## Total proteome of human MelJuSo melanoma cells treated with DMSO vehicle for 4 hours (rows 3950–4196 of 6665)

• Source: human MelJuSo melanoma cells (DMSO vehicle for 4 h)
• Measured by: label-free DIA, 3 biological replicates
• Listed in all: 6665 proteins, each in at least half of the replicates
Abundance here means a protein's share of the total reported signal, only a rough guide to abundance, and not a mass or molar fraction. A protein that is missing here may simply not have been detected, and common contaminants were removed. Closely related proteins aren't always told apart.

rank	gene	protein_name	share (ppm)	detected_in
3950	RRP8	Ribosomal RNA-processing protein 8	23	3/3
3951	YES1	Tyrosine-protein kinase Yes	22	3/3
3952	CASP2	Caspase-2	22	3/3
3953	ARID4B	AT-rich interactive domain-containing protein 4B	22	3/3
3954	MYO18A	Unconventional myosin-XVIIIa	22	3/3
3955	RTL8C	Retrotransposon Gag-like protein 8C	22	3/3
3956	TMED8	Protein TMED8	22	3/3
3957	TJP2	Tight junction protein 2	22	3/3
3958	JAGN1	Protein jagunal homolog 1	22	3/3
3959	CCDC59	Thyroid transcription factor 1-associated protein 26	22	3/3
3960	STAM2	Signal transducing adapter molecule 2	22	3/3
3961	LRBA	Lipopolysaccharide-responsive and beige-like anchor protein	22	3/3
3962	NUMB	Protein numb homolog	22	3/3
3963	UBR1	E3 ubiquitin-protein ligase UBR1	22	3/3
3964	KIAA0930	Uncharacterized protein KIAA0930	22	3/3
3965	CCDC137	Coiled-coil domain-containing protein 137	22	3/3
3966	GFM2	Ribosome-releasing factor 2, mitochondrial	22	3/3
3967	INTS4	Integrator complex subunit 4	22	3/3
3968	MCRIP1	Mapk-regulated corepressor-interacting protein 1	22	3/3
3969	SLC25A15	Mitochondrial ornithine transporter 1	22	3/3
3970	DUSP10	Dual specificity protein phosphatase 10	22	3/3
3971	F2R	Proteinase-activated receptor 1	22	3/3
3972	UTP11	Probable U3 small nucleolar RNA-associated protein 11	22	3/3
3973	RUNX1	Runt-related transcription factor 1	22	3/3
3974	VPS51	Vacuolar protein sorting-associated protein 51 homolog	22	3/3
3975	GNB1L	Guanine nucleotide-binding protein subunit beta-like protein 1	22	3/3
3976	ABL2	Tyrosine-protein kinase ABL2	22	3/3
3977	RBM7	RNA-binding protein 7	22	3/3
3978	CDC42BPB	Serine/threonine-protein kinase MRCK beta	22	3/3
3979	INPP4B	Inositol polyphosphate 4-phosphatase type II	22	3/3
3980	FYCO1	FYVE and coiled-coil domain-containing protein 1	22	3/3
3981	PTGFRN	Prostaglandin F2 receptor negative regulator	22	3/3
3982	ARL6IP1	ADP-ribosylation factor-like protein 6-interacting protein 1	22	3/3
3983	DERPC	Decreased expression in renal and prostate cancer protein	22	3/3
3984	PIGK	GPI-anchor transamidase	22	3/3
3985	LACTB	Serine beta-lactamase-like protein LACTB, mitochondrial	22	3/3
3986	ARMC10	Armadillo repeat-containing protein 10	22	3/3
3987	LGALSL	Galectin-related protein	22	3/3
3988	MYD88	Myeloid differentiation primary response protein MyD88	22	3/3
3989	ANKRD52	Serine/threonine-protein phosphatase 6 regulatory ankyrin repeat subunit C	22	3/3
3990	PAN3	PAN2-PAN3 deadenylation complex subunit PAN3	22	3/3
3991	TOR3A	Torsin-3A	22	3/3
3992	PLEKHB2	Pleckstrin homology domain-containing family B member 2	22	3/3
3993	IVNS1ABP	Influenza virus NS1A-binding protein	22	3/3
3994	PPP3CB/PPP3CA	Serine/threonine-protein phosphatase 2B catalytic subunit beta isoform	22	3/3
3995	MAP2K3	Dual specificity mitogen-activated protein kinase kinase 3	22	3/3
3996	UNG	Uracil-DNA glycosylase	22	3/3
3997	RPS19BP1	Active regulator of SIRT1	22	3/3
3998	PHF6	PHD finger protein 6	22	3/3
3999	FASTKD5	FAST kinase domain-containing protein 5, mitochondrial	22	3/3
4000	NOA1	Nitric oxide-associated protein 1	22	3/3
4001	SERF2	Small EDRK-rich factor 2	22	3/3
4002	MEAF6	Chromatin modification-related protein MEAF6	22	3/3
4003	NDUFAF7	Protein arginine methyltransferase NDUFAF7, mitochondrial	22	3/3
4004	MINDY3	Ubiquitin carboxyl-terminal hydrolase MINDY-3	22	3/3
4005	GK/GK2	Glycerol kinase	22	3/3
4006	COG3	Conserved oligomeric Golgi complex subunit 3	22	3/3
4007	TAF2	Transcription initiation factor TFIID subunit 2	22	3/3
4008	LAGE3	EKC/KEOPS complex subunit LAGE3	22	3/3
4009	PTP4A1	Protein tyrosine phosphatase type IVA 1	22	3/3
4010	MFN1	Mitofusin-1	22	3/3
4011	HMG20A	High mobility group protein 20A	22	3/3
4012	ENDOD1	Endonuclease domain-containing 1 protein	22	3/3
4013	MORC2	ATPase MORC2	22	3/3
4014	COG4	Conserved oligomeric Golgi complex subunit 4	22	3/3
4015	SHOC2	Leucine-rich repeat protein SHOC-2	22	3/3
4016	KDM5C	Lysine-specific demethylase 5C	22	3/3
4017	YAP1	Transcriptional coactivator YAP1	22	3/3
4018	METTL9	Protein-L-histidine N-pros-methyltransferase	22	3/3
4019	THEM6	Protein THEM6	22	3/3
4020	USP13	Ubiquitin carboxyl-terminal hydrolase 13	22	3/3
4021	GRB10	Growth factor receptor-bound protein 10	22	3/3
4022	NDUFS6	NADH dehydrogenase [ubiquinone] iron-sulfur protein 6, mitochondrial	22	3/3
4023	GPN3	GPN-loop GTPase 3	22	3/3
4024	TIMELESS	Protein timeless homolog	22	3/3
4025	MAVS	Mitochondrial antiviral-signaling protein	22	3/3
4026	DMAP1	DNA methyltransferase 1-associated protein 1	21	3/3
4027	CMAS	N-acylneuraminate cytidylyltransferase	21	3/3
4028	CLCN3	H(+)/Cl(-) exchange transporter 3	21	3/3
4029	IL10RB	Interleukin-10 receptor subunit beta	21	3/3
4030	CD55	Complement decay-accelerating factor	21	3/3
4031	UBIAD1	UbiA prenyltransferase domain-containing protein 1	21	3/3
4032	MED10	Mediator of RNA polymerase II transcription subunit 10	21	3/3
4033	EMC9	ER membrane protein complex subunit 9	21	3/3
4034	PARVB	Beta-parvin	21	3/3
4035	CSTB	Cystatin-B	21	3/3
4036	BAG1	BAG family molecular chaperone regulator 1	21	3/3
4037	SRR	Serine racemase	21	3/3
4038	ZCCHC4	rRNA N(6)-adenosine-methyltransferase ZCCHC4	21	3/3
4039	FECH	Ferrochelatase, mitochondrial	21	3/3
4040	ARIH2	E3 ubiquitin-protein ligase ARIH2	21	3/3
4041	VIRMA	Protein virilizer homolog	21	3/3
4042	PHLDB2	Pleckstrin homology-like domain family B member 2	21	3/3
4043	SELENOH	Selenoprotein H	21	3/3
4044	MPRIP	Myosin phosphatase Rho-interacting protein	21	3/3
4045	PGPEP1	Pyroglutamyl-peptidase 1	21	3/3
4046	NCKIPSD	NCK-interacting protein with SH3 domain	21	3/3
4047	BRCC3	Lys-63-specific deubiquitinase BRCC36	21	3/3
4048	MICB	MHC class I polypeptide-related sequence B	21	3/3
4049	ARPP19	cAMP-regulated phosphoprotein 19	21	3/3
4050	BAP1	Ubiquitin carboxyl-terminal hydrolase BAP1	21	3/3
4051	REXO4	RNA exonuclease 4	21	3/3
4052	ERF	ETS domain-containing transcription factor ERF	21	3/3
4053	TSPAN14	Tetraspanin-14	21	3/3
4054	GPC1	Glypican-1	21	3/3
4055	HSF1	Heat shock factor protein 1	21	3/3
4056	JTB	Protein JTB	21	3/3
4057	TMEM147	BOS complex subunit TMEM147	21	3/3
4058	MAP3K7	Mitogen-activated protein kinase kinase kinase 7	21	3/3
4059	ZDHHC13	Palmitoyltransferase ZDHHC13	21	3/3
4060	POLR3A	DNA-directed RNA polymerase III subunit RPC1	21	3/3
4061	ELOA	Elongin-A	21	3/3
4062	AMOTL1	Angiomotin-like protein 1	21	3/3
4063	MPV17	Mitochondrial inner membrane protein Mpv17	21	3/3
4064	TBP	TATA-box-binding protein	21	3/3
4065	MTG1	Mitochondrial ribosome-associated GTPase 1	21	3/3
4066	ZGPAT	Zinc finger CCCH-type with G patch domain-containing protein	21	3/3
4067	MORF4L1	Mortality factor 4-like protein 1	21	3/3
4068	AGER	Advanced glycosylation end product-specific receptor	21	3/3
4069	CDC20	Cell division cycle protein 20 homolog	21	3/3
4070	C1D	Nuclear nucleic acid-binding protein C1D	21	3/3
4071	PSMG4	Proteasome assembly chaperone 4	21	3/3
4072	PHC3	Polyhomeotic-like protein 3	21	3/3
4073	VPS39	Vam6/Vps39-like protein	21	3/3
4074	STAG1	Cohesin subunit SA-1	21	3/3
4075	AKAP11	A-kinase anchor protein 11	21	3/3
4076	ITFG1	T-cell immunomodulatory protein	21	3/3
4077	RNF113A	E3 ubiquitin-protein ligase RNF113A	21	3/3
4078	AKAP9	A-kinase anchor protein 9	21	3/3
4079	SLC5A6	Sodium-dependent multivitamin transporter	21	3/3
4080	TBC1D13	TBC1 domain family member 13	21	3/3
4081	XPC	DNA repair protein complementing XP-C cells	21	3/3
4082	ECM1	Extracellular matrix protein 1	21	3/3
4083	SMAD2	Mothers against decapentaplegic homolog 2	21	3/3
4084	NSL1	Kinetochore-associated protein NSL1 homolog	21	3/3
4085	KIAA1143	Uncharacterized protein KIAA1143	21	3/3
4086	MFSD1	Lysosomal dipeptide transporter MFSD1	21	3/3
4087	POLR3G	DNA-directed RNA polymerase III subunit RPC7	21	3/3
4088	LAPTM4A	Lysosomal-associated transmembrane protein 4A	21	3/3
4089	HLA-DQB1	HLA class II histocompatibility antigen, DQ beta 1 chain	21	3/3
4090	PUM2	Pumilio homolog 2	21	3/3
4091	MDP1	Magnesium-dependent phosphatase 1	21	3/3
4092	CRYZL1	Quinone oxidoreductase-like protein 1	21	3/3
4093	HSDL1	Inactive hydroxysteroid dehydrogenase-like protein 1	21	3/3
4094	NANP	N-acylneuraminate-9-phosphatase	21	3/3
4095	THADA	tRNA (32-2'-O)-methyltransferase regulator THADA	21	3/3
4096	STEAP3	Metalloreductase STEAP3	21	3/3
4097	MAPRE3	Microtubule-associated protein RP/EB family member 3	21	2/3
4098	RIPK2	Receptor-interacting serine/threonine-protein kinase 2	21	3/3
4099	BAIAP2L1	BAR/IMD domain-containing adapter protein 2-like 1	20	3/3
4100	CDK9	Cyclin-dependent kinase 9	20	3/3
4101	ITPRID2	Protein ITPRID2	20	3/3
4102	RPUSD2	Pseudouridylate synthase RPUSD2	20	3/3
4103	QRSL1	Glutamyl-tRNA(Gln) amidotransferase subunit A, mitochondrial	20	3/3
4104	TRIOBP	TRIO and F-actin-binding protein	20	3/3
4105	GUSB	Beta-glucuronidase	20	3/3
4106	MSRA	Mitochondrial peptide methionine sulfoxide reductase	20	3/3
4107	TACC2	Transforming acidic coiled-coil-containing protein 2	20	3/3
4108	ATP2B4	Plasma membrane calcium-transporting ATPase 4	20	3/3
4109	NARF	Nuclear prelamin A recognition factor	20	3/3
4110	LRRC7/ERBIN	Leucine-rich repeat-containing protein 7	20	3/3
4111	GATD3	Glutamine amidotransferase-like class 1 domain-containing protein 3, mitochondrial	20	3/3
4112	DIS3L	DIS3-like exonuclease 1	20	3/3
4113	MTMR1	Phosphatidylinositol-3-phosphate phosphatase MTMR1	20	3/3
4114	WLS	Protein wntless homolog	20	3/3
4115	PIK3CB	Phosphatidylinositol 4,5-bisphosphate 3-kinase catalytic subunit beta isoform	20	3/3
4116	SAP130	Histone deacetylase complex subunit SAP130	20	3/3
4117	SLC4A10/SLC4A7	Sodium-driven chloride bicarbonate exchanger	20	3/3
4118	KBTBD2	Kelch repeat and BTB domain-containing protein 2	20	3/3
4119	NT5C3B	7-methylguanosine phosphate-specific 5'-nucleotidase	20	3/3
4120	TRMT1L	tRNA (guanine(27)-N(2))-dimethyltransferase	20	3/3
4121	LNPK	Endoplasmic reticulum junction formation protein lunapark	20	3/3
4122	ACYP1	Acylphosphatase-1	20	3/3
4123	SMARCD2	SWI/SNF-related matrix-associated actin-dependent regulator of chromatin subfamily D member 2	20	3/3
4124	RRP36	Ribosomal RNA processing protein 36 homolog	20	3/3
4125	HYI	Putative hydroxypyruvate isomerase	20	3/3
4126	CCDC50	Coiled-coil domain-containing protein 50	20	3/3
4127	ATP11B	Phospholipid-transporting ATPase IF	20	3/3
4128	IAH1	Isoamyl acetate-hydrolyzing esterase 1 homolog	20	3/3
4129	CCN2	CCN family member 2	20	3/3
4130	TOMM7	Mitochondrial import receptor subunit TOM7 homolog	20	3/3
4131	DHTKD1	2-oxoadipate dehydrogenase complex component E1	20	3/3
4132	SYTL2	Synaptotagmin-like protein 2	20	3/3
4133	CCNDBP1	Cyclin-D1-binding protein 1	20	3/3
4134	PPP3R1	Calcineurin subunit B type 1	20	3/3
4135	ELOF1	Transcription elongation factor 1 homolog	20	3/3
4136	SDC4	Syndecan-4	20	3/3
4137	NCAPD3	Condensin-2 complex subunit D3	20	3/3
4138	FYTTD1	UAP56-interacting factor	20	3/3
4139	SEL1L	Protein sel-1 homolog 1	20	3/3
4140	LARP7	La-related protein 7	20	3/3
4141	NABP2	SOSS complex subunit B1	20	3/3
4142	EMC10	ER membrane protein complex subunit 10	20	3/3
4143	GEMIN6	Gem-associated protein 6	20	3/3
4144	SSH1	Protein phosphatase Slingshot homolog 1	20	3/3
4145	MAD2L2	Mitotic spindle assembly checkpoint protein MAD2B	20	3/3
4146	NUDT4	Diphosphoinositol polyphosphate phosphohydrolase 2	20	3/3
4147	IL6ST	Interleukin-6 receptor subunit beta	20	3/3
4148	SEPHS2	Selenide, water dikinase 2	20	3/3
4149	UBAP1	Ubiquitin-associated protein 1	20	3/3
4150	PTPRJ	Receptor-type tyrosine-protein phosphatase eta	20	3/3
4151	DAD1	Dolichyl-diphosphooligosaccharide--protein glycosyltransferase subunit DAD1	20	3/3
4152	CIZ1	Cip1-interacting zinc finger protein	20	3/3
4153	RETSAT	All-trans-retinol 13,14-reductase	20	3/3
4154	UQCC2	Ubiquinol-cytochrome c reductase complex assembly factor 2	20	3/3
4155	FAM234B	Protein FAM234B	20	3/3
4156	PEX3	Peroxisomal biogenesis factor 3	20	3/3
4157	AP5B1	AP-5 complex subunit beta-1	20	3/3
4158	PTCD1	Pentatricopeptide repeat-containing protein 1, mitochondrial	20	3/3
4159	EPM2AIP1	EPM2A-interacting protein 1	20	3/3
4160	VPS72	Vacuolar protein sorting-associated protein 72 homolog	20	3/3
4161	ERC1	ELKS/Rab6-interacting/CAST family member 1	20	3/3
4162	HMGN4/HMGN2	High mobility group nucleosome-binding domain-containing protein 4	20	3/3
4163	GTF2H4	General transcription factor IIH subunit 4	20	3/3
4164	HLA-DMB	HLA class II histocompatibility antigen, DM beta chain	20	3/3
4165	LARS2	Leucine--tRNA ligase, mitochondrial	20	3/3
4166	PREB	Guanine nucleotide-exchange factor SEC12	20	3/3
4167	FLYWCH1/FLYWCH2	FLYWCH-type zinc finger-containing protein 1	20	3/3
4168	PRKD2	Serine/threonine-protein kinase D2	20	3/3
4169	MRPS15	Small ribosomal subunit protein uS15m	20	3/3
4170	DYNLT1	Dynein light chain Tctex-type 1	20	3/3
4171	APOL2	Apolipoprotein L2	20	3/3
4172	KLHL9	Kelch-like protein 9	20	3/3
4173	PTPN12	Tyrosine-protein phosphatase non-receptor type 12	20	3/3
4174	HAUS1	HAUS augmin-like complex subunit 1	20	3/3
4175	GGA3	ADP-ribosylation factor-binding protein GGA3	20	3/3
4176	GPAT3	Glycerol-3-phosphate acyltransferase 3	20	3/3
4177	TSPO	Translocator protein	20	3/3
4178	STAT5B	Signal transducer and activator of transcription 5B	20	3/3
4179	HIGD2A	HIG1 domain family member 2A, mitochondrial	20	3/3
4180	PHAF1	Phagosome assembly factor 1	20	3/3
4181	GXYLT1	Glucoside xylosyltransferase 1	20	3/3
4182	COX19	Cytochrome c oxidase assembly protein COX19	20	3/3
4183	SELENOO	Protein adenylyltransferase SelO, mitochondrial	20	3/3
4184	AKAP1	A-kinase anchor protein 1, mitochondrial	20	3/3
4185	AP3M2/AP3M1	AP-3 complex subunit mu-2	19	3/3
4186	TAF8	Transcription initiation factor TFIID subunit 8	19	3/3
4187	ZFYVE19	Abscission/NoCut checkpoint regulator	19	3/3
4188	ZMIZ2	Zinc finger MIZ domain-containing protein 2	19	3/3
4189	RIPOR1	Rho family-interacting cell polarization regulator 1	19	3/3
4190	GPC4	Glypican-4	19	3/3
4191	STRN4	Striatin-4	19	3/3
4192	HARS2	Histidine--tRNA ligase, mitochondrial	19	3/3
4193	DHODH	Dihydroorotate dehydrogenase (quinone), mitochondrial	19	3/3
4194	OSBPL2	Oxysterol-binding protein-related protein 2	19	3/3
4195	GMNN	Geminin	19	3/3
4196	BRPF3	Bromodomain and PHD finger-containing protein 3	19	3/3